HMG20A (High mobility group protein 20A) in Homo sapiens (entries 1 to 230 of 460)

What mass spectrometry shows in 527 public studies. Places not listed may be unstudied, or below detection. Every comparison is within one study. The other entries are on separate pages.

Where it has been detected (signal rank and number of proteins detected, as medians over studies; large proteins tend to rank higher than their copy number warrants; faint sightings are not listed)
• OV231 cells [rank 1100 of 7200 (1 study)]
• neurons [rank 1100 of 5800 (1 study)]
• blastocyst [rank 1100 of 5800 (1 study)]
• stem cell-derived islets [rank 1000 of 4700 (1 study)]
• hESC-derived organoids [rank 1300 of 7200 (1 study)]
• OVCAR-3 cells [rank 1400 of 7300 (3 studies, 1200 to 3200)]
• double-positive cells [rank 1300 of 5800 (1 study)]
• PEO1 cells [rank 1400 of 6300 (1 study)]
• embryoid bodies [rank 1600 of 7200 (1 study)]
• medulloblastoma tumor [rank 1800 of 8300 (1 study)]
• CD4+ T cells [rank 1800 of 7700 (1 study)]
• T-ALL cells [rank 1800 of 7500 (1 study)]
• CHLA-266 cells [rank 1100 of 2700 (1 study)]
• EBC-1 cells [rank 1500 of 5000 (2 studies, 1300 to 1700)]
• HEL92.1.7 cells [rank 1800 of 5800 (1 study)]
• medulloblastoma [rank 2100 of 7700 (2 studies, 1800 to 2400)]
• HMC3 cells [rank 2100 of 8100 (2 studies, 1800 to 2500)]
• D283 Med cells [rank 2400 of 9600 (1 study)]
• Mast97 cells [rank 2300 of 8700 (1 study)]
• iPSC-derived cardioids [rank 1700 of 4600 (1 study)]
• MAST109 cells [rank 2400 of 8700 (1 study)]
• HEK293T cells (Homo sapiens with Severe acute respiratory syndrome coronavirus 2) [rank 1900 of 5200 (1 study)]
• KCNR cells [rank 2500 of 8700 (1 study)]
• HSC-6 cells [rank 1500 of 3200 (1 study)]
• CD34+ hematopoietic stem/progenitor cells [rank 2200 of 7000 (1 study)]
• PeTa cells [rank 1600 of 3700 (1 study)]
• epidermal keratinocytes [rank 1600 of 3400 (2 studies, 880 to 2300)]
• iPSC-derived neuronal cells [rank 2400 of 7600 (1 study)]
• AMO-1 cells [rank 1700 of 3900 (2 studies, 1600 to 1800)]
• SET-2 cells [rank 2100 of 5900 (1 study)]
• proximal tubular epithelial cells [rank 2200 of 6400 (1 study)]
• BeWo b30 cells [rank 1700 of 4000 (1 study)]
• cortical plate [rank 1400 of 2600 (1 study)]
• A431 cells [rank 2500 of 8000 (2 studies, 1700 to 3400)]
• DAOY cells [rank 2400 of 7000 (1 study)]
• Merkel cell carcinoma xenograft tumor (Homo sapiens with Mus musculus) [rank 3000 of 11000 (1 study)]
• vertebra bone marrow [rank 2100 of 5400 (1 study)]
• HK-2 cells (Homo sapiens with Severe acute respiratory syndrome coronavirus 2) [rank 1900 of 4300 (1 study)]
• WaGa cells (Homo sapiens with Merkel cell polyomavirus) [rank 1900 of 4200 (1 study)]
• N/TERT-1 keratinocytes [rank 2500 of 6900 (1 study)]
• LS1034 cells [rank 2700 of 7900 (1 study)]
• mammary xenograft tumor (Homo sapiens with Mus musculus) [rank 2700 of 8100 (1 study)]
• colon organoids [rank 2600 of 7500 (1 study)]
• kidney organoids [rank 1900 of 3800 (2 studies, 1900 to 2000)]
• BT-20 cells [rank 2800 of 8100 (1 study)]
• acute myeloid leukemia cells [rank 2000 of 4300 (1 study)]
• iPSC-derived cardiomyocytes [rank 2900 of 8600 (2 studies, 2700 to 3100)]
• iPSC-derived dopaminergic neurons [rank 2900 of 8800 (1 study)]
• SK-MEL-239 cells [rank 2100 of 4700 (1 study)]
• SKOV3-IP1 cells [rank 2500 of 6300 (1 study)]
• choroid plexus organoids [rank 2500 of 6300 (1 study)]
• SK-N-BE(2) cells [rank 2300 of 5600 (1 study)]
• peripheral blood AML blasts [rank 2300 of 5500 (1 study)]
• transplanted colon organoids [rank 2600 of 6700 (1 study)]
• BE(2)-C cells [rank 2300 of 5400 (2 studies, 1600 to 3000)]
• MD55A3 cells [rank 2800 of 7700 (1 study)]
• Huh7 cells (Homo sapiens with MERS coronavirus) [rank 2600 of 6900 (1 study)]
• SH-SY5Y cells [rank 2800 of 7500 (12 studies, middle half 2400 to 3400)]
• 451Lu cells [rank 2000 of 4000 (1 study)]
• Flp-In 293 cells [rank 2800 of 7700 (1 study)]
• Flp-In T-REx 293 cells [rank 2900 of 8300 (1 study)]
• RS4;11 cells [rank 2500 of 5800 (1 study)]
• SK-MEL-28 cells [rank 3400 of 11000 (1 study)]
• iPSC-derived neural cells [rank 2900 of 8300 (1 study)]
• OV81.2 cells [rank 2700 of 7200 (1 study)]
• brainstem organoids [rank 1800 of 3000 (1 study)]
• neural progenitor cells [rank 2800 of 7300 (3 studies, 2000 to 3000)]
• UT-7 cells [rank 2500 of 5900 (1 study)]
• iPSC-derived podocytes [rank 1900 of 3400 (1 study)]
• SKM-1 cells [rank 2500 of 6000 (1 study)]
• MOLT-4 cells [rank 2500 of 5600 (2 studies, 2400 to 2500)]
• HAP1 cells [rank 2800 of 7100 (10 studies, middle half 2600 to 3100)]
• gastric cancer cell lines [rank 2900 of 7500 (1 study)]
• C-28/I2 cells [rank 2000 of 3800 (1 study)]
• RH36 cells [rank 2200 of 4300 (1 study)]
• pancreatic cancer cells [rank 2600 of 6300 (3 studies, 230 to 3400)]
• Jurkat cells [rank 2700 of 6700 (10 studies, middle half 2500 to 3100)]
• ML-2 cells [rank 2600 of 5800 (1 study)]
• JJN-3 cells [rank 3100 of 8400 (1 study)]
• SCC-25 cells [rank 1900 of 3300 (1 study)]
• TIG-3 cells [rank 2800 of 6700 (1 study)]
• Ramos cells [rank 2500 of 5500 (4 studies, 2400 to 3000)]
• embryonic stem cells [rank 2900 of 7200 (5 studies, 1600 to 4300)]
• LP-1 cells [rank 3100 of 8100 (1 study)]
• iPSC-derived cardiac cells [rank 2800 of 6800 (1 study)]
• Kasumi-1 cells [rank 2300 of 4500 (2 studies, 1200 to 3400)]
• OPM-2 cells [rank 3100 of 8100 (1 study)]
• teratoma [rank 2000 of 3400 (1 study)]
• MEL202 R625G-DEG cells [rank 3100 of 7900 (1 study)]
• SK-N-BE(2)-C cells [rank 2400 of 4700 (1 study)]
• 2-cell embryo [rank 2700 of 6100 (1 study)]
• cerebral organoids [rank 2900 of 6800 (4 studies, 1600 to 4300)]
• induced pluripotent stem cells [rank 3100 of 7800 (12 studies, middle half 2800 to 4000)]
• QBI-293 cells [rank 2900 of 7000 (1 study)]
• mobilized peripheral blood CD34+ cells [rank 3200 of 8300 (1 study)]
• MCF7 and T47D cells [rank 3100 of 7400 (1 study)]
• Purkinje cells [rank 2100 of 3400 (1 study)]
• T cells [rank 2600 of 5100 (1 study)]
• iPSC-derived neurons [rank 3200 of 8100 (3 studies, 2100 to 3200)]
• colorectal cancer organoids [rank 2800 of 6300 (2 studies, 2200 to 3500)]
• MCF7 cells [rank 2900 of 6400 (16 studies, middle half 2600 to 3300)]
• HEK293T cells [rank 2900 of 6300 (25 studies, middle half 2200 to 3200)]
• SD-1 cells [rank 2700 of 5700 (1 study)]
• 293T cells (Homo sapiens with Severe acute respiratory syndrome coronavirus 2) [rank 3100 of 7600 (1 study)]
• pelvis bone marrow [rank 2700 of 5500 (1 study)]
• HaCaT cells [rank 3400 of 9000 (2 studies, 3400 to 3500)]
• BT40 cells [rank 2500 of 4600 (1 study)]
• H441 cells [rank 2700 of 5500 (2 studies, 1600 to 3800)]
• RPMI-8226 cells [rank 2900 of 6200 (2 studies, 2500 to 3200)]
• OCI-AML3 cells [rank 2800 of 6000 (1 study)]
• 293T cells [rank 3200 of 7600 (1 study)]
• KG-1 cells [rank 2900 of 6000 (1 study)]
• MOLM-13 cells [rank 2800 of 5800 (3 studies, 1500 to 4100)]
• LS180 cells [rank 3800 of 11000 (1 study)]
• ME-1 cells [rank 2800 of 5800 (1 study)]
• PL-21 cells [rank 2800 of 5700 (1 study)]
• germinal vesicle oocytes [rank 2900 of 6000 (1 study)]
• pluripotent stem cell-derived neurons [rank 2400 of 4100 (1 study)]
• Huh7 cells (Homo sapiens with Severe acute respiratory syndrome coronavirus 2) [rank 3200 of 7600 (1 study)]
• peripheral blood leukemia cells [rank 2800 of 5600 (3 studies, 2500 to 2900)]
• peripheral blood leukocytes [rank 2400 of 4100 (1 study)]
• OE33 cells [rank 2700 of 5500 (1 study)]
• SK-N-BE(2) cells (Homo sapiens with Human alphaherpesvirus 3) [rank 2800 of 5600 (1 study)]
• NCI-H2030 cells [rank 3300 of 7900 (1 study)]
• cultured cancer cells [rank 3400 of 8300 (1 study)]
• OMM2.3 cells [rank 2200 of 3300 (1 study)]
• pericytes (Homo sapiens with Severe acute respiratory syndrome coronavirus 2) [rank 3000 of 6500 (1 study)]
• CD34+ bone marrow cells [rank 2400 of 4100 (1 study)]
• OMM2.5 cells [rank 2200 of 3400 (1 study)]
• K562 cells [rank 3100 of 6900 (17 studies, middle half 2800 to 3500)]
• breast tumor [rank 2600 of 4600 (1 study)]
• OCI-AML2 cells [rank 2800 of 5200 (2 studies, 2700 to 2900)]
• 1321N1 cells [rank 4000 of 11000 (1 study)]
• PSN1 cells [rank 3600 of 8900 (1 study)]
• foreskin fibroblasts [rank 3200 of 7200 (1 study)]
• DLD-1 cells [rank 3600 of 8900 (3 studies, 3100 to 4300)]
• U937 cells [rank 2800 of 5400 (6 studies, 1900 to 3800)]
• EA.hy926 cells [rank 3400 of 7900 (2 studies, 2400 to 4400)]
• Caco-2 cells (Homo sapiens with Severe acute respiratory syndrome coronavirus 2) [rank 3000 of 6100 (2 studies, 2300 to 3700)]
• hematopoietic stem cells [rank 2300 of 3500 (1 study)]
• A549-ACE2 cells (Homo sapiens with Severe acute respiratory syndrome-related coronavirus) [rank 2900 of 5700 (1 study)]
• SIG-M5 cells [rank 2900 of 5800 (1 study)]
• SW620 cells [rank 3100 of 6500 (3 studies, 1500 to 4100)]
• U2OS cells [rank 3300 of 7200 (6 studies, 2300 to 4800)]
• iPSC-derived midbrain progenitor cells [rank 3200 of 6700 (1 study)]
• HMy2.C1R cells [rank 3400 of 7700 (1 study)]
• Ishikawa cells [rank 3200 of 6800 (1 study)]
• KYSE-270 cells [rank 3500 of 8300 (1 study)]
• TT cells [rank 3500 of 8100 (1 study)]
• KG-1a cells [rank 3000 of 6000 (1 study)]
• HepG2 cells [rank 3400 of 7800 (11 studies, middle half 3200 to 4700)]
• HEK293 cells [rank 3300 of 7100 (29 studies, middle half 2400 to 3900)]
• MV4-11 cells [rank 3000 of 6000 (5 studies, 980 to 3900)]
• metastatic pancreatic ductal adenocarcinoma tumor [rank 3300 of 7000 (1 study)]
• Huh7 xenograft tumor (Homo sapiens with Mus musculus) [rank 2600 of 4400 (1 study)]
• Huh7 cells [rank 3400 of 7500 (8 studies, middle half 3100 to 4100)]
• MEG-01 cells [rank 3400 of 7300 (2 studies, 3300 to 3400)]
• induced neurons [rank 3500 of 8000 (2 studies, 3100 to 3900)]
• NB4 cells [rank 3000 of 6000 (1 study)]
• NCI-H929 cells [rank 3600 of 8500 (1 study)]
• MKL-1 cells (Homo sapiens with Merkel cell polyomavirus) [rank 2500 of 3900 (1 study)]
• pericytes (Homo sapiens with Human immunodeficiency virus 1 with Severe acute respiratory syndrome coronavirus 2) [rank 3200 of 6500 (1 study)]
• luminal progenitor cells [rank 3000 of 5800 (1 study)]
• NCI-H1975 cells [rank 3500 of 7900 (1 study)]
• A375 cells [rank 3200 of 6500 (8 studies, middle half 2900 to 3700)]
• HT-1080 cells [rank 3600 of 8200 (3 studies, 2400 to 4300)]
• Calu-3 cells [rank 3400 of 7400 (2 studies, 3100 to 3800)]
• A549 cells (Homo sapiens with Severe acute respiratory syndrome coronavirus 2) [rank 3100 of 6000 (2 studies, 2600 to 3600)]
• HUVEC-CS cells [rank 3100 of 5900 (1 study)]
• COR-L24 cells [rank 3700 of 8500 (1 study)]
• SK-MEL-147 cells [rank 3600 of 8000 (1 study)]
• VCaP cells [rank 3200 of 6300 (2 studies, 2900 to 3500)]
• cervical squamous cell carcinoma cells [rank 3200 of 6300 (1 study)]
• OCI-AML5 cells [rank 3100 of 5900 (1 study)]
• PNT1A cells [rank 2900 of 5300 (1 study)]
• neuroblastoma cells [rank 2500 of 3800 (1 study)]
• iPS cells [rank 3400 of 7100 (2 studies, 2800 to 4100)]
• imBMEP-A cells [rank 2400 of 3500 (1 study)]
• pancreas [rank 3200 of 6200 (1 study)]
• SaOS-2 cells [rank 3000 of 5400 (2 studies, 1200 to 4800)]
• THP-1 cells [rank 3200 of 6100 (9 studies, middle half 2500 to 3800)]
• TEX cells [rank 3400 of 6800 (1 study)]
• A549 cells (Homo sapiens with Influenza A virus) [rank 3800 of 8600 (3 studies, 3600 to 4800)]
• A549 cells [rank 3500 of 7200 (14 studies, middle half 3000 to 3800)]
• astrocytes (Homo sapiens with Human immunodeficiency virus 1 with Severe acute respiratory syndrome coronavirus 2) [rank 3100 of 5600 (1 study)]
• enteroids [rank 3300 of 6300 (1 study)]
• MDA-MB-468 cells [rank 3800 of 8800 (2 studies, 3700 to 4000)]
• induced regulatory T cells [rank 2400 of 3500 (1 study)]
• cultured adipocytes [rank 3200 of 6000 (1 study)]
• PLB-985 cells [rank 3200 of 5900 (1 study)]
• HEK293 Flp-In cells [rank 3800 of 8400 (1 study)]
• skin tumor [rank 3300 of 6500 (1 study)]
• leukemic stem/progenitor cells [rank 3700 of 7800 (1 study)]
• peripheral blood mononuclear cells [rank 3300 of 6300 (2 studies, 3000 to 3600)]
• NALM-6 cells [rank 3800 of 8100 (1 study)]
• HK-2 cells [rank 2800 of 4600 (2 studies, 2600 to 3100)]
• T-REx-293 cells [rank 3500 of 7100 (2 studies, 3100 to 4000)]
• iPSC-derived midbrain dopaminergic neurons [rank 3400 of 6800 (2 studies, 2600 to 4300)]
• cultured breast cell line [rank 3500 of 6900 (1 study)]
• RC-K8 cells [rank 3700 of 7800 (1 study)]
• BLM cells [rank 3700 of 7700 (1 study)]
• KBM-7 cells [rank 3600 of 7500 (1 study)]
• ovarian tumor [rank 3800 of 8100 (2 studies, 3100 to 4400)]
• Hs 578T cells [rank 3200 of 5600 (2 studies, 2500 to 3800)]
• NCI-H660 cells [rank 4100 of 9500 (1 study)]
• A549-ACE2 cells (Homo sapiens with Severe acute respiratory syndrome coronavirus 2) [rank 3300 of 6000 (2 studies, 2700 to 3900)]
• WM239A cells [rank 3600 of 7200 (1 study)]
• RD cells [rank 3700 of 7700 (2 studies, 3300 to 4200)]
• mesenchymal stem cells [rank 3600 of 7200 (2 studies, 2800 to 4400)]
• hepatocytes [rank 2800 of 4500 (1 study)]
• KM12 cells [rank 3500 of 6700 (1 study)]
• colon [rank 3300 of 5800 (2 studies, 3000 to 3500)]
• cancer cell lines [rank 3600 of 6900 (2 studies, 3400 to 3700)]
• NB1 cells [rank 3900 of 8300 (2 studies, 3800 to 4000)]
• dermal fibroblasts [rank 3400 of 6100 (2 studies, 2900 to 3800)]
• EOL-1 cells [rank 3300 of 5900 (1 study)]
• bone marrow plasma cells [rank 2700 of 3900 (1 study)]
• pericytes [rank 3500 of 6500 (1 study)]
• Ewing sarcoma cells [rank 3700 of 7300 (1 study)]
• valve interstitial cells [rank 3800 of 7600 (1 study)]
• LPS141 cells [rank 3500 of 6600 (1 study)]
• skull bone marrow [rank 2900 of 4300 (1 study)]
• iPSC-derived retinal pigment epithelium [rank 3800 of 7600 (1 study)]
• liver sinusoidal endothelial cells [rank 3600 of 6800 (1 study)]
• HL-60 cells [rank 3200 of 5500 (4 studies, 1300 to 3900)]
• SW480 cells [rank 4000 of 8200 (4 studies, 2500 to 5000)]
• A549-ACE2 cells [rank 3400 of 6000 (2 studies, 3000 to 3800)]
• RKO cells [rank 3700 of 7100 (4 studies, 3100 to 4400)]
• 22Rv1 cells [rank 3500 of 6200 (2 studies, 3100 to 3800)]
• glioblastoma cells [rank 3700 of 7200 (1 study)]